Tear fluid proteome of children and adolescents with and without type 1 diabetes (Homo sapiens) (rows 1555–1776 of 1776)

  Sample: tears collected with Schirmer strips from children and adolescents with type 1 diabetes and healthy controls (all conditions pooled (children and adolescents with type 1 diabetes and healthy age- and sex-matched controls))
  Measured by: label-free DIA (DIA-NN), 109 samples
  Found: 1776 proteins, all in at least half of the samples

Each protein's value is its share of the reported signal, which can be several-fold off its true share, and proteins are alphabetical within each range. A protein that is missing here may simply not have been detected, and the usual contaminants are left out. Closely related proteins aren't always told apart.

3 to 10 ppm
gene name	protein name
ABLIM1	Actin-binding LIM protein 1
ACAP2	Arf-GAP with coiled-coil, ANK repeat and PH domain-containing protein 2
ACTR10	Actin-related protein 10
ACY1	Aminoacylase-1
ADIRF	Adipogenesis regulatory factor
AGA	N(4)-(beta-N-acetylglucosaminyl)-L-asparaginase
AGL	Glycogen debranching enzyme
ALOX5	Polyunsaturated fatty acid 5-lipoxygenase
AP3B1	AP-3 complex subunit beta-1
BZW2	eIF5-mimic protein 1
C5	Complement C5
C6	Complement component C6
CAPN13	Calpain-13
CASP4	Caspase-4
CCDC25	Coiled-coil domain-containing protein 25
CD2AP	CD2-associated protein
CDK6	Cyclin-dependent kinase 6
CERT1	Ceramide transfer protein
CHCHD3	MICOS complex subunit MIC19
CHMP4C	Charged multivesicular body protein 4c
CHST1	Carbohydrate sulfotransferase 1
CIRBP	Cold-inducible RNA-binding protein
CLDN4	Claudin-4
CLIC4	Chloride intracellular channel protein 4
CPA4	Carboxypeptidase A4
CPB2	Carboxypeptidase B2
CPQ	Carboxypeptidase Q
CRISPLD1	Cysteine-rich secretory protein LCCL domain-containing 1
CSNK2B	Casein kinase II subunit beta
CTSO	Cathepsin O
CZIB	CXXC motif containing zinc binding protein
DDX17	Probable ATP-dependent RNA helicase DDX17
DNM1L	Dynamin-1-like protein
DSC2	Desmocollin-2
DTD1	D-aminoacyl-tRNA deacylase 1
DTX3L	E3 ubiquitin-protein ligase DTX3L
DUSP23	Dual specificity protein phosphatase 23
ECH1	Delta(3,5)-Delta(2,4)-dienoyl-CoA isomerase, mitochondrial
EFEMP2	EGF-containing fibulin-like extracellular matrix protein 2
EIF3F	Eukaryotic translation initiation factor 3 subunit F
EIF3K	Eukaryotic translation initiation factor 3 subunit K
EIF4G2	Eukaryotic translation initiation factor 4 gamma 2
EMD	Emerin
ETFB	Electron transfer flavoprotein subunit beta
EXOC7	Exocyst complex component 7
FAH	Fumarylacetoacetase
FAM114A1	Protein NOXP20
FBLN1	Fibulin-1
FCGBP	IgGFc-binding protein
FLII	Protein flightless-1 homolog
FNTA	Protein farnesyltransferase/geranylgeranyltransferase type-1 subunit alpha
FUCA2	Plasma alpha-L-fucosidase
GALNT3	Polypeptide N-acetylgalactosaminyltransferase 3
GLTP	Glycolipid transfer protein
GMFG	Glia maturation factor gamma
GNE	Bifunctional UDP-N-acetylglucosamine 2-epimerase/N-acetylmannosamine kinase
GSTK1	Glutathione S-transferase kappa 1
HAPLN3	Hyaluronan and proteoglycan link protein 3
HBD/HBB	Hemoglobin subunit delta
HGS	Hepatocyte growth factor-regulated tyrosine kinase substrate
HMGN1	Non-histone chromosomal protein HMG-14
HNRNPAB	Heterogeneous nuclear ribonucleoprotein A/B
HNRNPUL2	Heterogeneous nuclear ribonucleoprotein U-like protein 2
HOMER2	Homer protein homolog 2
HP1BP3	Heterochromatin protein 1-binding protein 3
HSD17B4	Peroxisomal multifunctional enzyme type 2
IFIT3	Interferon-induced protein with tetratricopeptide repeats 3
ITGB2	Integrin beta-2
KDELR1/KDELR2	ER lumen protein-retaining receptor 1
KIF21B/KIF21A	Kinesin-like protein KIF21B
KLC1	Kinesin light chain 1
KLKB1	Plasma kallikrein
LGALS9	Galectin-9
LRBA	Lipopolysaccharide-responsive and beige-like anchor protein
LRG1	Leucine-rich alpha-2-glycoprotein
LSM4	U6 snRNA-associated Sm-like protein LSm4
LYN	Tyrosine-protein kinase Lyn
MAGOH/MAGOHB	Protein mago nashi homolog
MARK2	Serine/threonine-protein kinase MARK2
ME1	NADP-dependent malic enzyme
MPI	Mannose-6-phosphate isomerase
MT-CO2	Cytochrome c oxidase subunit 2
NCK2	Cytoplasmic protein NCK2
NIF3L1	NIF3-like protein 1
NT5C3A	Cytosolic 5'-nucleotidase 3A
OAS2	2'-5'-oligoadenylate synthase 2
PACSIN3	Protein kinase C and casein kinase substrate in neurons protein 3
PDGFC	Platelet-derived growth factor C
PGM2L1	Glucose 1,6-bisphosphate synthase
PKP1	Plakophilin-1
PKP3	Plakophilin-3
PLBD1	Phospholipase B-like 1
PLBD2	Putative phospholipase B-like 2
PLD3	5'-3' exonuclease PLD3
PLP2	Proteolipid protein 2
PLXNB2	Plexin-B2
PPIL3	Peptidyl-prolyl cis-trans isomerase-like 3
PPM1B	Protein phosphatase 1B
PPM1H	Protein phosphatase 1H
PPM1L	Protein phosphatase 1L
PPP1R13L	RelA-associated inhibitor
PPP6C	Serine/threonine-protein phosphatase 6 catalytic subunit
PRKCI	Protein kinase C iota type
PRKRA	Interferon-inducible double-stranded RNA-dependent protein kinase activator A
PRMT1	Protein arginine N-methyltransferase 1
PRPS1	Ribose-phosphate pyrophosphokinase 1
PRPSAP2	Phosphoribosyl pyrophosphate synthase-associated protein 2
PSMD10	26S proteasome non-ATPase regulatory subunit 10
PTN	Pleiotrophin
PTPRF	Receptor-type tyrosine-protein phosphatase F
PYCARD	Apoptosis-associated speck-like protein containing a CARD
QNG1	Queuosine 5'-phosphate N-glycosylase/hydrolase
RAB13	Ras-related protein Rab-13
RAB21	Ras-related protein Rab-21
RAB35	Ras-related protein Rab-35
RALY	RNA-binding protein Raly
REL	Proto-oncogene c-Rel
RNASE7	Ribonuclease 7
RPL21	Large ribosomal subunit protein eL21
RPL9	Large ribosomal subunit protein uL6
RTN4	Reticulon-4
S100A14	Protein S100-A14
SCARB2	Lysosome membrane protein 2
SELENOP	Selenoprotein P
SEMA3E	Semaphorin-3E
SEMA3G	Semaphorin-3G
SH3BP1	SH3 domain-binding protein 1
SHPK	Sedoheptulokinase
SMOC1	SPARC-related modular calcium-binding protein 1
SMPD1	Sphingomyelin phosphodiesterase
SMPDL3B	Acid sphingomyelinase-like phosphodiesterase 3b
SNRPA1	U2 small nuclear ribonucleoprotein A'
SNRPD1	Small nuclear ribonucleoprotein Sm D1
SNX1	Sorting nexin-1
SPOCK3	Testican-3
SRSF7	Serine/arginine-rich splicing factor 7
SSBP1	Single-stranded DNA-binding protein, mitochondrial
ST3GAL4	CMP-N-acetylneuraminate-beta-galactosamide-alpha-2,3-sialyltransferase 4
STAT3	Signal transducer and activator of transcription 3
STAT6	Signal transducer and activator of transcription 6
STX7	Syntaxin-7
STXBP5	Syntaxin-binding protein 5
SUCLA2	Succinate--CoA ligase [ADP-forming] subunit beta, mitochondrial
TARDBP	TAR DNA-binding protein 43
TAX1BP3	Tax1-binding protein 3
TIPRL	TIP41-like protein
TSPAN6	Tetraspanin-6
UQCRC1	Cytochrome b-c1 complex subunit 1, mitochondrial
UQCRFS1P1/UQCRFS1	Putative cytochrome b-c1 complex subunit Rieske-like protein 1
USO1	General vesicular transport factor p115
VARS1	Valine--tRNA ligase
VPS25	Vacuolar protein-sorting-associated protein 25
XPO7	Exportin-7

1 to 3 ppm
symbol	protein name
APP	Amyloid-beta precursor protein
ARFGEF1	Brefeldin A-inhibited guanine nucleotide-exchange protein 1
ATP6V1D	V-type proton ATPase subunit D
B4GALT4	Beta-1,4-galactosyltransferase 4
C2	Complement C2
CAPRIN1	Caprin-1
CBX3	Chromobox protein homolog 3
CFHR1	Complement factor H-related protein 1
COL4A1	Collagen alpha-1(IV) chain
COPS4	COP9 signalosome complex subunit 4
COPS5	COP9 signalosome complex subunit 5
CRK	Adapter molecule crk
DBI	Acyl-CoA-binding protein
DCTN4	Dynactin subunit 4
DUSP3	Dual specificity protein phosphatase 3
ELAVL1	ELAV-like protein 1
ERGIC1	Endoplasmic reticulum-Golgi intermediate compartment protein 1
FAM20A	Pseudokinase FAM20A
FAM3C	Protein FAM3C
FBXL8	F-box/LRR-repeat protein 8
FPGT	Fucose-1-phosphate guanylyltransferase
FSCN1	Fascin
GAK	Cyclin-G-associated kinase
GAN	Gigaxonin
GBP4	Guanylate-binding protein 4
GLA	Alpha-galactosidase A
HNRNPA0	Heterogeneous nuclear ribonucleoprotein A0
IDUA	Alpha-L-iduronidase
IFIT5	Interferon-induced protein with tetratricopeptide repeats 5
IGF2R	Cation-independent mannose-6-phosphate receptor
IMMT	MICOS complex subunit MIC60
IPO5	Importin-5
JPT2	Jupiter microtubule associated homolog 2
KIF13A/KIF13B	Kinesin-like protein KIF13A
LCMT1	Leucine carboxyl methyltransferase 1
LGALS8	Galectin-8
LIMS1	LIM and senescent cell antigen-like-containing domain protein 1
MCM3AP	Germinal-center associated nuclear protein
MRPL9	Large ribosomal subunit protein bL9m
MYO1D	Unconventional myosin-Id
MYO5B	Unconventional myosin-Vb
NMT1	Glycylpeptide N-tetradecanoyltransferase 1
PCOLCE	Procollagen C-endopeptidase enhancer 1
PFKM	ATP-dependent 6-phosphofructokinase, muscle type
POF1B	Protein POF1B
PRCP	Lysosomal Pro-X carboxypeptidase
PSMD14	26S proteasome non-ATPase regulatory subunit 14
PTTG1IP	Pituitary tumor-transforming gene 1 protein-interacting protein
RAB8A	Ras-related protein Rab-8A
RIGI	Antiviral innate immune response receptor RIG-I
RNASEL	2-5A-dependent ribonuclease
RUFY1	RUN and FYVE domain-containing protein 1
S100A2	Protein S100-A2
SARNP	SAP domain-containing ribonucleoprotein
SEPTIN11	Septin-11
SEPTIN8	Septin-8
SLC25A11	Mitochondrial 2-oxoglutarate/malate carrier protein
SPCS2	Signal peptidase complex subunit 2
STT3A	Dolichyl-diphosphooligosaccharide--protein glycosyltransferase subunit STT3A
STXBP1	Syntaxin-binding protein 1
SYK	Tyrosine-protein kinase SYK
SYNCRIP	Heterogeneous nuclear ribonucleoprotein Q
TMEM109	Voltage-gated monoatomic cation channel TMEM109
TNPO1	Transportin-1
TOR1AIP1	Torsin-1A-interacting protein 1
TPD52	Tumor protein D52
TRIP6	Thyroid receptor-interacting protein 6
UBLCP1	Ubiquitin-like domain-containing CTD phosphatase 1
VPS33A	Vacuolar protein sorting-associated protein 33A